== Plasma protein changes in C57BL/6J mice after systemic Candida albicans infection ==

Wild-type C57BL/6J mice infected systemically with Candida albicans were compared with uninfected controls, using heparinised plasma. Systemic candidiasis models microbial sepsis. During sepsis the liver switches to producing acute-phase proteins, and injured tissues can release intracellular proteins into the blood.

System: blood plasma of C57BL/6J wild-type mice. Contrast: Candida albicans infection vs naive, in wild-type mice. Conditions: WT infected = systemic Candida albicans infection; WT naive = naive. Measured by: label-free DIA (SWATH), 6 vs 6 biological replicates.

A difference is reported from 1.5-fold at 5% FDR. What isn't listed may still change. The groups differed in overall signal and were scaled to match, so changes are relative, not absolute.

Of 314 proteins compared, 91 were higher and 62 lower in “WT infected” than in “WT naive”.

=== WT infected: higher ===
Saa2 (Serum amyloid A-2 protein) [P05367]: 750×; Lcn2 (Neutrophil gelatinase-associated lipocalin) [P11672]: 98×; Hp (Haptoglobin) [Q61646]: 82×; Orm2 (Alpha-1-acid glycoprotein 2) [P07361]: 75×; Apcs (Serum amyloid P-component) [P12246]: 73×; Aldob (Fructose-bisphosphate aldolase B) [Q91Y97]: 44×; Scgb1a1 (Uteroglobin) [Q06318]: 36×; A2m (Alpha-2-macroglobulin-P) [Q6GQT1]: 33×; Serpina3n (Serine protease inhibitor A3N) [Q91WP6]: 31×.
Gstm1 (Glutathione S-transferase Mu 1) [P10649]: 30×; Ass1 (Argininosuccinate synthase) [P16460]: 30×; Fga (Fibrinogen alpha chain) [E9PV24]: 25×; Aldoa (Fructose-bisphosphate aldolase A) [P05064]: 23×; Fgg (Fibrinogen gamma chain) [Q8VCM7]: 21×; Lrg1 (LRRCT domain-containing protein) [Q91XL1]: 17×; Fgb (Fibrinogen beta chain) [Q8K0E8]: 16×; Rida (2-iminobutanoate/2-iminopropanoate deaminase) [P52760]: 16×; Sord (Sorbitol dehydrogenase) [Q64442]: 13×.
Mdh1 (Malate dehydrogenase, cytoplasmic) [P14152]: 13×; Itih4 (Inter alpha-trypsin inhibitor, heavy chain 4) [A6X935]: 11×; Pgk1 (Phosphoglycerate kinase 1) [P09411]: 10×; Dbi (Acyl-CoA-binding protein) [P31786]: 9.5×; Itih3 (Inter-alpha-trypsin inhibitor heavy chain H3) [Q61704]: 9.3×; Orm1 (Alpha-1-acid glycoprotein 1) [Q60590]: 9.2×; Pkm (Pyruvate kinase PKM) [P52480]: 8.9×; Nme1/Nme2 (Nucleoside diphosphate kinase A) [P15532]: 7.4×; Selenbp1 (Methanethiol oxidase) [P17563]: 7.4×.
Hsp90aa1/Hsp90ab1 (Heat shock protein HSP 90-alpha) [P07901]: 7.3×; Hpx (Hemopexin) [Q91X72]: 7.1×; Adh1 (Alcohol dehydrogenase 1) [P00329]: 6.7×; Tkt (Transketolase) [P40142]: 6.6×; Actb/Actg1 (Actin, cytoplasmic 1) [P60710]: 6.5×; Tpi1 (Triosephosphate isomerase) [P17751]: 6.4×; Txn (Thioredoxin) [P10639]: 6.4×; Ppia (Peptidyl-prolyl cis-trans isomerase A) [P17742]: 6.3×; Cpb2 (Carboxypeptidase B2) [Q9JHH6]: 6.1×.
Cdh5 (Cadherin-5) [P55284]: 6×; Mif (Macrophage migration inhibitory factor) [P34884]: 5.8×; Lbp (Lipopolysaccharide-binding protein) [Q61805]: 5.5×; Ahcy (Adenosylhomocysteinase) [P50247]: 5.3×; Ywhaz (14-3-3 protein zeta/delta) [P63101]: 5.3×; Hspa5 (Endoplasmic reticulum chaperone BiP) [P20029]: 5.2×; Eno1 (Alpha-enolase) [P17182]: 5.2×; Ldha (L-lactate dehydrogenase A chain) [P06151]: 5.1×; Cp (Ceruloplasmin) [Q61147]: 5×.
Ltf (Lactotransferrin) [P08071]: 4.9×; Rgn (Regucalcin) [Q64374]: 4.7×; Il18bp (Interleukin-18-binding protein) [Q9Z0M9]: 4.7×; Apob (Apolipoprotein B-100) [E9Q414]: 4.6×; Mup17/Mup2 (Major urinary protein 17) [B5X0G2]: 4.6×; Eef1a1 (Elongation factor 1-alpha 1) [P10126]: 4.6×; Gnmt (Glycine N-methyltransferase) [Q9QXF8]: 4.5×; Mup2 (Major urinary protein 2) [P11589]: 4.5×; Hspa8 (Heat shock cognate 71 kDa protein) [P63017]: 4.4×.
Ambp (Protein AMBP) [Q07456]: 4.2×; Pla2g7 (Platelet-activating factor acetylhydrolase) [Q60963]: 4.2×; Sod1 (Superoxide dismutase [Cu-Zn]) [P08228]: 4.1×; Serpina10 (Protein Z-dependent protease inhibitor) [Q8R121]: 4.1×; Bhmt (Betaine--homocysteine S-methyltransferase 1) [O35490]: 4×; Prdx1 (Peroxiredoxin-1) [P35700]: 3.9×; Prdx6 (Peroxiredoxin-6) [O08709]: 3.8×; Aldh1a1 (Aldehyde dehydrogenase 1A1) [P24549]: 3.7×; Qsox1 (Sulfhydryl oxidase 1) [Q8BND5]: 3.6×.
Acta2 (Actin, aortic smooth muscle) [P62737]: 3.5×; Lcp1 (Plastin-2) [Q61233]: 3.4×; Gstp1 (Glutathione S-transferase P 1) [P19157]: 3.3×; Gpx1 (Glutathione peroxidase 1) [P11352]: 3.3×; Apoe (Apolipoprotein E) [P08226]: 3×; Cat (Catalase) [P24270]: 2.8×; Icam1 (Intercellular adhesion molecule 1) [P13597]: 2.6×; Serpina3m (Serine protease inhibitor A3M) [Q03734]: 2.5×; Thbs4 (Thrombospondin-4) [Q9Z1T2]: 2.4×.
Cfb (Complement factor B) [P04186]: 2.4×; Apoa4 (Apolipoprotein A-IV) [P06728]: 2.4×; Agt (Angiotensinogen) [P11859]: 2.4×; Cfh (Complement factor H) [P06909]: 2.3×; Psma7 (Proteasome subunit alpha type-7) [Q9Z2U0]: 2.2×; Lcat (Phosphatidylcholine-sterol acyltransferase) [P16301]: 2.1×; Retnlg (Resistin-like gamma) [Q8K426]: 2.1×; P04940 (Ig kappa chain V-VI region NQ2-17.4.1): 2.1×; Kng2 (HMW kininogen-II) [Q6S9I3]: 2×.
C4bpa (C4b-binding protein) [P08607]: 1.9×; Cfhr1 (Complement factor H-related 1) [Q61406]: 1.9×; Fn1 (Fibronectin) [P11276]: 1.9×; Ctse (Cathepsin E) [P70269]: 1.8×; Serping1 (Plasma protease C1 inhibitor) [P97290]: 1.8×; Igha (Immunoglobulin heavy constant alpha) [A0A0A6YXW6]: 1.8×; Itih2 (Inter-alpha-trypsin inhibitor heavy chain H2) [Q61703]: 1.7×; Apod (Apolipoprotein D) [P51910]: 1.7×; Serpina3k (Serine protease inhibitor A3K) [P07759]: 1.6×.
H2-Q4 (Ig-like domain-containing protein) [Q8HWB2]: 1.5×.

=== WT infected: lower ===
Mbl2 (Mannose-binding protein C) [P41317]: 13×; Pf4 (Platelet factor 4) [Q9Z126]: 13×; Ppbp (SCY domain-containing protein) [Q9EQI5]: 12×; Igfals (Insulin-like growth factor-binding protein complex acid labile subunit) [P70389]: 8.3×; Apoc4 (Apolipoprotein C-IV) [Q61268]: 7.2×; Thbs1 (Thrombospondin-1) [P35441]: 6.5×; Rbp4 (Retinol-binding protein 4) [Q00724]: 5.6×; Serpina6 (Corticosteroid-binding globulin) [Q06770]: 5.4×; Lifr (Leukemia inhibitory factor receptor) [P42703]: 5.4×; Pon1 (Serum paraoxonase/arylesterase 1) [P52430]: 4.8×; Igf1 (Insulin-like growth factor 1) [P05017]: 4.6×; Apoa2 (Apolipoprotein A-II) [P09813]: 4×; Apoc1 (Apolipoprotein C-I) [P34928]: 3.9×; A1bg (Alpha-1B-glycoprotein) [Q19LI2]: 3.9×; Gpld1 (Phosphatidylinositol-glycan-specific phospholipase D) [O70362]: 3.7×.
Azgp1 (Zinc-alpha-2-glycoprotein) [Q64726]: 3.7×; Serpind1 (Heparin cofactor 2) [P49182]: 3.6×; Apoc3 (Apolipoprotein C-III) [P33622]: 3.6×; Pltp (Phospholipid transfer protein) [P55065]: 3.5×; P01787 (Ig heavy chain V regions TEPC 15/S107/HPCM1/HPCM2/HPCM3): 3.3×; Apoc2 (Apolipoprotein C-II) [Q05020]: 3.2×; Apom (Apolipoprotein M) [Q9Z1R3]: 3.2×; Ces1c (Carboxylesterase 1C) [P23953]: 3×; AI182371 (Anaphylatoxin-like domain-containing protein) [A2AS37]: 2.8×; Afm (Afamin) [O89020]: 2.8×; Il1rap (Interleukin-1 receptor accessory protein) [Q61730]: 2.5×; C5 (Complement C5) [P06684]: 2.5×; Ighv1-11 (Ig-like domain-containing protein) [A0A0A6YWI9]: 2.5×; Cpq (Carboxypeptidase Q) [Q9WVJ3]: 2.5×; P03987 (Ig gamma-3 chain C region): 2.5×.
H2-Q10 (H-2 class I histocompatibility antigen, Q10 alpha chain) [P01898]: 2.4×; Serpinc1 (Antithrombin-III) [P32261]: 2.4×; Igkv6-13 (Ig-like domain-containing protein) [A0A075B5N7]: 2.4×; Clec3b (Tetranectin) [P43025]: 2.3×; F13b (Coagulation factor XIII B chain) [Q07968]: 2.3×; Gpx3 (Glutathione peroxidase 3) [P46412]: 2.2×; Mgam (Maltase-glucoamylase) [A0A571BF69]: 2.2×; Hgfac (Hepatocyte growth factor activator serine protease) [Q9R098]: 2.2×; Ttr (Transthyretin) [P07309]: 2.1×; Serpina1d (Alpha-1-antitrypsin 1-4) [Q00897]: 2×; Cpn2 (Carboxypeptidase N subunit 2) [Q9DBB9]: 2×; Lum (Lumican) [P51885]: 2×; Proz (Vitamin K-dependent protein Z) [Q9CQW3]: 2×; Cfd (Complement factor D) [P03953]: 1.9×; Cpn1 (Carboxypeptidase N catalytic chain) [Q9JJN5]: 1.9×.
Ighg2b (Immunoglobulin heavy constant gamma 2B) [P01867]: 1.8×; Gm7298 (Predicted gene 7298) [A0A0N4SVU1]: 1.8×; Adipoq (Adiponectin) [Q60994]: 1.8×; Masp2 (Mannan-binding lectin serine protease 2) [Q91WP0]: 1.7×; Proc (Vitamin K-dependent protein C) [P33587]: 1.7×; Serpinf2 (Alpha-2-antiplasmin) [Q61247]: 1.7×; Ighv7-1 (Ig-like domain-containing protein) [A0A075B5S2]: 1.7×; B2m (Beta-2-microglobulin) [P01887]: 1.7×; Csf1r (Macrophage colony-stimulating factor 1 receptor) [P09581]: 1.6×; Plg (Plasminogen) [P20918]: 1.6×; Mug1 (Murinoglobulin-1) [P28665]: 1.6×; Igkv6-17 (Immunoglobulin kappa chain variable 6-17) [P01633]: 1.6×; Selenop (Selenoprotein P) [P70274]: 1.6×; F13a1 (Coagulation factor XIII A chain) [Q8BH61]: 1.6×; Apoh (Beta-2-glycoprotein 1) [Q01339]: 1.6×.
Serpina1a/Serpina1b/Serpina1c/… (Alpha-1-antitrypsin 1-1) [P07758]: 1.6×; Serpina1b (Alpha-1-antitrypsin 1-2) [P22599]: 1.5×.

The largest increases are classic acute-phase reactants: serum amyloid A-2, haptoglobin, alpha-1-acid glycoprotein 2, serum amyloid P, Serpina3n and the fibrinogens. Lipocalin-2 also rises. Cytoplasmic liver enzymes such as aldolase B, argininosuccinate synthase, sorbitol dehydrogenase and betaine-homocysteine methyltransferase go up as well, consistent with hepatocyte injury. Platelet factor 4 and pro-platelet basic protein fall, as do negative acute-phase or nutritional markers such as retinol-binding protein 4, IGF-1 and its acid-labile subunit.